**Homo sapiens PHF12 (PHD finger protein 12)**

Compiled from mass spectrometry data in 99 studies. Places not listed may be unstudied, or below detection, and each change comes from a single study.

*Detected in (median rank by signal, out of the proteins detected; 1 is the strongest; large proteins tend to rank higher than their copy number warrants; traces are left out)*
- D283 Med cells — no. 2200 of 9600 (1 study)
- Huh7 cells — no. 3600 of 9100 (2 studies, 600 to 6600)
- LNCaP AI cells — no. 3500 of 6700 (1 study)
- PANC-1 cells — no. 3700 of 7800 (1 study)
- iPSC-derived neural cells — no. 4000 of 8300 (1 study)
- cultured breast cell line — no. 3700 of 6900 (1 study)
- CD4+ T cells — no. 4000 of 7700 (1 study)
- NCI-H660 cells — no. 4500 of 9500 (1 study)
- OVCAR-3 cells — no. 4100 of 7300 (1 study)
- LNCaP cells — no. 4500 of 8800 (1 study)
- induced neurons — no. 4300 of 7800 (2 studies, 2000 to 6500)
- iPSC-derived cardiac cells — no. 4000 of 6800 (1 study)
- medulloblastoma — no. 4400 of 8200 (1 study)
- Jurkat cells — no. 4300 of 7700 (1 study)
- medulloblastoma tumor — no. 4500 of 8300 (1 study)
- skin tumor — no. 4000 of 6500 (1 study)
- JJN-3 cells — no. 4600 of 8400 (1 study)
- HEK293T cells — no. 4200 of 7200 (3 studies, 990 to 5200)
- Merkel cell carcinoma xenograft tumor (Homo sapiens with Mus musculus) — no. 5500 of 11000 (1 study)
- MCF7 cells — no. 5000 of 8900 (1 study)
- SH-SY5Y cells — no. 4800 of 8000 (2 studies, 4600 to 4900)
- KBM-7 cells — no. 4700 of 7500 (1 study)
- prostate cancer cells — no. 5400 of 9600 (1 study)
- 22Rv1 cells — no. 4800 of 7300 (1 study)
- Flp-In T-REx 293 cells — no. 5100 of 8300 (1 study)
- NCI-H929 cells — no. 5200 of 8500 (1 study)
- LP-1 cells — no. 5100 of 8100 (1 study)
- A549 cells — no. 5000 of 7900 (3 studies, 4000 to 5500)
- induced pluripotent stem cells — no. 4900 of 7500 (4 studies, 4300 to 5300)
- VCaP cells — no. 4800 of 7100 (1 study)
- iPSC-derived retinal pigment epithelium — no. 5000 of 7600 (1 study)
- IMR-90 cells — no. 5300 of 8500 (1 study)
- HEK293 cells — no. 5400 of 8800 (6 studies, 2400 to 6300)
- LM2 cells — no. 5000 of 7400 (1 study)
- iPSC-derived neuronal cells — no. 5100 of 7600 (1 study)
- U2OS cells — no. 5300 of 8300 (2 studies, 4700 to 6000)
- lentoid bodies — no. 5500 of 8700 (1 study)
- HCT116 cells — no. 6100 of 11000 (1 study)
- cerebral organoids — no. 5200 of 7800 (1 study)
- 1321N1 cells — no. 6200 of 11000 (1 study)
- HMy2.C1R cells — no. 5300 of 7700 (1 study)
- SU.86.86 cells — no. 5400 of 7900 (1 study)
- SK-MEL-28 cells — no. 6300 of 11000 (1 study)
- RC-K8 cells — no. 5400 of 7800 (1 study)
- OCI-Ly1 cells — no. 5400 of 7900 (1 study)
- PSN1 cells — no. 5900 of 8900 (1 study)
- MDA-MB-468 cells — no. 6600 of 11000 (1 study)
- iPSC-derived cardiomyocytes — no. 6700 of 11000 (1 study)
- MDA-MB-231 cells — no. 6300 of 9500 (2 studies, 6100 to 6500)
- LS180 cells — no. 6800 of 11000 (1 study)
- PC-3 cells — no. 6200 of 9000 (1 study)
- embryoid bodies — no. 6400 of 9500 (1 study)

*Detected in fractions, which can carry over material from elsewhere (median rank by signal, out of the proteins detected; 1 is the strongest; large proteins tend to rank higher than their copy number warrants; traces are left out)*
- RPE1 cells, chromatin — no. 1200 of 4600 (1 study)

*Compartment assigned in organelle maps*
- nucleus — NCI-H1568 cells, NCI-H1975 cells, NCI-H2009 cells, NCI-H727 cells, U2OS cells, HEK293 cells, iNeurons
- high-density nucleosol, including ribosome — HCC827 cells, MCF7 cells, U251 cells

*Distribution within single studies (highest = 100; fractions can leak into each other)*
- prostate cancer cell lines 100, endometrium cancer cell lines 87, esophagus cancer cell lines 76, soft tissue cancer cell lines 68, down to autonomic ganglia cancer cell lines 39
- MDA-MB-453 cells 100, HCC1599 cells 73, HCC2157 cells 66, MDA-MB-231 cells 65, down to HCC1937 cells 56
- fractions of neural stem cells: nucleus 100, whole 23, cytosol 19

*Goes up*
- HBO1 overexpression vs empty vector — human HEK293T cells — quantified only in HBO1 overexpression (n=3)
- iPSC 201B7 vs parental dermal fibroblasts — human induced pluripotent stem cells 201B7 vs human dermal fibroblasts HDF1388 in culture — 1.9× (n=3)
- LNCaP prostate cancer cells vs benign RWPE-1 cells, both in MEM — human LNCaP prostate cancer cells vs human RWPE-1 benign prostate epithelial cells — quantified only in LNCaP (n=3)
- retinoic acid in 10% FBS for 6 days vs undifferentiated — human SH-SY5Y neuroblastoma cells — 2.7× (n=3)
- retinoic acid then retinoic acid plus TPA in 10% FBS for 6 days vs undifferentiated — human SH-SY5Y neuroblastoma cells — 2.3× (n=3)

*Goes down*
- embryoid body differentiation vs undifferentiated stem cells — embryoid bodies differentiated from human HS980 embryonic stem cells vs human HS980 embryonic stem cells — 1.3× (n=3)
- MG132 vs DMSO in complete medium — human HEK293T cells — 1.6× (n=4)
- Inflachromene (5 days) vs untreated — proliferative early-passage human IMR90 lung fibroblasts — 1.6× (n=3)
- induced hepatocytes vs iPSCs, both control — induced hepatocytes differentiated from human iPSCs in culture vs human induced pluripotent stem cells — quantified only in iPSC control (n=5)
- iPSC-derived endothelial cells (day 21) vs undifferentiated iPSCs — human iPSC-derived endothelial cells vs human induced pluripotent stem cells — 5.5× (n=3)
- day 28 of neuronal differentiation vs undifferentiated iPSCs — human KOLF2.1J iPSCs differentiated into neurons in culture — 1.6× (n=5)
- day 120 vs day 40 in hSYN1::dTomato+ neurons — hSYN1::dTomato-positive cells FACS-sorted from telencephalic organoids grown from human H9 dual reporter stem cells — 1.4× (n=3)
- day 8 vs day 0 of neuronal induction, 2D culture — human ReNcell neural stem cells differentiated into neurons — 1.4× (n=2)
- day 18 vs day 0 of neuronal induction, 2D culture — human ReNcell neural stem cells differentiated into neurons — 1.8× (n=2)
- day 18 vs day 0 of neuronal induction, 3D culture — human ReNcell neural stem cells differentiated into neurons — 1.6× (n=2)
- 10-fold excess cysteine vs complete medium (24 h) — human SKBR3 cells — 1.6× (n=3)

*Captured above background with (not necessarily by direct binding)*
- TurboID-PARP7 pull-down vs parental cells without TurboID — streptavidin pull-downs of biotinylated proteins from human HAP1 cells — quantified only in TurboID-PARP7 (n=3)
- anti-IGF2BP3 pull-down vs control IgG, DMSO vehicle — anti-IGF2BP3 or control IgG immunoprecipitates from human HCT116 cells — quantified only in IGF2BP3 DMSO (n=3)
- anti-IGF2BP3 pull-down vs control IgG, tunicamycin — anti-IGF2BP3 or control IgG immunoprecipitates from human HCT116 cells — quantified only in IGF2BP3 tunicamycin (n=3)
- anti-IGF2BP3 pull-down with RNase wash vs control IgG, DMSO vehicle — anti-IGF2BP3 or control IgG immunoprecipitates from human HCT116 cells — quantified only in IGF2BP3 DMSO RNase (n=3)
- wild-type GATAD1 pull-down vs non-induced control — anti-FLAG pull-downs from human Flp-In T-REx HEK-293 cells expressing BirA-FLAG-GATAD1 — 6.3× (n=3)
- GATAD1 S102P pull-down vs non-induced control — anti-FLAG pull-downs from human Flp-In T-REx HEK-293 cells expressing BirA-FLAG-GATAD1 — 7.4× (n=3)
- GATAD1 S102D pull-down vs non-induced control — anti-FLAG pull-downs from human Flp-In T-REx HEK-293 cells expressing BirA-FLAG-GATAD1 — 5.7× (n=3)
- GATAD1 S102A pull-down vs non-induced control — anti-FLAG pull-downs from human Flp-In T-REx HEK-293 cells expressing BirA-FLAG-GATAD1 — 6.4× (n=3)
- BirA*-LSD1 pull-down vs BirA*-NLS — streptavidin pull-downs from human HEK293T cells transiently expressing BirA* fusion proteins — 3.3× (n=3)
- HDAC1-BirA* pull-down vs BirA*-NLS — streptavidin pull-downs from human HEK293T cells transiently expressing BirA* fusion proteins — 22× (n=3)
- BirA*-CoREST1 pull-down vs BirA*-NLS — streptavidin pull-downs from human HEK293T cells transiently expressing BirA* fusion proteins — 7.3× (n=3)
- BirA*-PHF21A pull-down vs BirA*-NLS — streptavidin pull-downs from human HEK293T cells transiently expressing BirA* fusion proteins — 3.4× (n=3)
- anti-BAF155 pull-down vs rabbit IgG control — co-immunoprecipitations from nuclear fractions of human LNCaP-AR cells — quantified only in BAF155 LNCaP-AR (n=2)
- ERα pull-down vs IgG, both DMSO-treated — RIME pull-downs from human MCF-7 cells — quantified only in ER DMSO (n=4)
- ERα pull-down vs IgG, both dTRIM24-treated — RIME pull-downs from human MCF-7 cells — quantified only in ER dTRIM24 (n=4)
- anti-ER pull-down vs rabbit IgG, both DMSO-treated — RIME pull-downs from human MCF7 cells — quantified only in ER DMSO (n=4)
- anti-ER pull-down vs rabbit IgG, both Nutlin-treated — RIME pull-downs from human MCF7 cells — quantified only in ER Nutlin (n=4)
- EVI1 IP vs IgG IP, in 4x PLASS control cells — anti-EVI1 immunoprecipitates from nuclear lysates of human MUTZ3 cells vs IgG control immunoprecipitates from nuclear lysates of human MUTZ3 cells — quantified only in EVI1 IP PLASS (n=3)
- C/EBPα p42-BirA vs BirA alone — neutravidin pull-downs of biotinylated proteins from human NB4 cells expressing BirA ligase — 4.8× (n=8)
- C/EBPα p30-BirA vs BirA alone — neutravidin pull-downs of biotinylated proteins from human NB4 cells expressing BirA ligase — 4.3× (n=4)
- anti-BAF155 pull-down vs rabbit IgG control — co-immunoprecipitations from nuclear fractions of human NCI-H660 cells — quantified only in BAF155 H660 (n=3)
- TurboID-TRIM52 pull-down vs TurboID-EGFP pull-down, both untreated — streptavidin pull-downs of biotinylated proteins from human RKO cells expressing TurboID-TRIM52 vs streptavidin pull-downs of biotinylated proteins from human RKO cells expressing TurboID-EGFP — quantified only in TRIM52 untreated (n=3)
- TurboID-TRIM52 pull-down vs TurboID-EGFP pull-down, both with epoxomicin — streptavidin pull-downs of biotinylated proteins from human RKO cells expressing TurboID-TRIM52 vs streptavidin pull-downs of biotinylated proteins from human RKO cells expressing TurboID-EGFP — 6.3× (n=3)
- anti-SUMO2/3 IP vs control IgG IP, in SENP3 knockout cells — immunoprecipitates from human U2OS cells — quantified only in KO SUMO2/3 IP (n=3)
- SUMO2/3 pull-down vs IgG control pull-down, vehicle-treated — RIME chromatin pull-downs from human VCaP cells — quantified only in SUMO DMSO vehicle (n=3)

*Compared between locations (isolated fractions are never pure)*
- nucleus vs cytosol, resting cells — Homo sapiens CD4+ T cells — 9.4× higher (n=3)
- nuclear fraction vs cytoplasmic fraction — Homo sapiens HEK293F cells — quantified only in nucleus input (n=4)
- nucleus vs whole cell input — human neural stem cells — 4.2× higher (n=4)
- nucleus vs cytosol — human neural stem cells — 5.2× higher (n=4)

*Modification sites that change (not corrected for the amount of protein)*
- S131 phosphorylation (Q96QT6): 10% serum (10 min) vs untreated — human HaCaT cells — 1.6× lower (n=4)
- S131 phosphorylation (Q96QT6): monkeypox virus infection (24 h) vs mock — human foreskin fibroblast HFF-1 cells — 1.5× lower (n=5)
- S131 phosphorylation (Q96QT6): cisplatin for 24 h vs untreated, V5-CT45 cells — human OVCAR5 ovarian cancer cells — 2.1× higher (n=4)
- S131 phosphorylation (Q96QT6): DYRK1B-SFB overexpression (doxycycline, 36 h) vs DYRK1B control line — human RPE1 epithelial cells — 1.3× higher (n=2)
- S131 phosphorylation (Q96QT6): DYRK1A(WT)-SFB overexpression vs parental — human RPE-1 retinal pigment epithelial cells — 2.7× higher (n=4)
- S131 phosphorylation (Q96QT6): kinase-dead DYRK1A(K188R)-SFB vs wild-type DYRK1A-SFB overexpression — human RPE-1 retinal pigment epithelial cells — 2.9× lower (n=4)
- S131 phosphorylation (Q96QT6): LB-100 (4 µM, 12 h) vs untreated — human SW-480 colorectal adenocarcinoma cells — 1.6× lower (n=4)
- S134 phosphorylation (Q96QT6): cisplatin for 24 h vs untreated, V5 control cells — human OVCAR5 ovarian cancer cells — 2.3× higher (n=4)
- S134 phosphorylation (Q96QT6): cisplatin for 24 h vs untreated, V5-CT45 cells — human OVCAR5 ovarian cancer cells — 2.4× higher (n=4)
- S134 phosphorylation (Q96QT6): vvDD-IL2 vaccinia virus infection vs mock — human PANC-1 pancreatic carcinoma cells — 1.5× higher (n=4)
- S134 phosphorylation (Q96QT6): DYRK1B-SFB overexpression (doxycycline, 36 h) vs DYRK1B control line — human RPE1 epithelial cells — 1.7× higher (n=2)
- S134 phosphorylation (Q96QT6): LB-100 (4 µM, 12 h) vs untreated — human SW-480 colorectal adenocarcinoma cells — 1.7× lower (n=4)
- S142 phosphorylation (Q96QT6): 10% serum (10 min) vs untreated — human HaCaT cells — 86× higher (n=4)
- S657 phosphorylation (Q96QT6): 8 days vs 0 min of differentiation — human pluripotent stem cells differentiating into cerebral organoids — 1.5× higher (n=4)
- S662 phosphorylation (Q96QT6): 10% serum (10 min) vs untreated — human DLD-1 cells — 290× higher (n=4)
- S662 phosphorylation (Q96QT6): MRTX1257 (72 h) vs DMSO — human NCI-H358 lung cancer cells — 1.3× higher (n=4)
- S691 phosphorylation (Q96QT6): 30 min anti-IgM stimulation vs unstimulated, both with DMSO solvent — human BL-2 Burkitt lymphoma cells — 1.5× lower (n=2)
- S769 phosphorylation (Q96QT6): cisplatin for 24 h vs untreated, V5 control cells — human OVCAR5 ovarian cancer cells — quantified only in V5 untreated (n=4)
- T586 phosphorylation (Q96QT6): SCF (30 min) vs untreated — human skin-derived mast cells cultured from skin — 1.8× higher (n=3)
- T586 phosphorylation (Q96QT6): SCF (30 min) vs untreated — human skin-derived mast cells cultured from foreskin tissue — 1.8× higher (n=3)
- T671 phosphorylation (Q96QT6): DYRK1B-SFB overexpression (doxycycline, 36 h) vs DYRK1B control line — human RPE1 epithelial cells — 1.4× lower (n=2)
- T671 phosphorylation (Q96QT6): DYRK1A(WT)-SFB overexpression vs parental — human RPE-1 retinal pigment epithelial cells — 1.4× higher (n=4)
- T671 phosphorylation (Q96QT6): kinase-dead DYRK1A(K188R)-SFB vs wild-type DYRK1A-SFB overexpression — human RPE-1 retinal pigment epithelial cells — 1.6× lower (n=4)
- T877 phosphorylation (Q96QT6): DYRK1B-SFB overexpression (doxycycline, 36 h) vs DYRK1B control line — human RPE1 epithelial cells — 1.5× lower (n=2)
- T880 phosphorylation (Q96QT6): 30 min anti-IgM stimulation vs unstimulated, both with DMSO solvent — human BL-2 Burkitt lymphoma cells — 1.3× higher (n=2)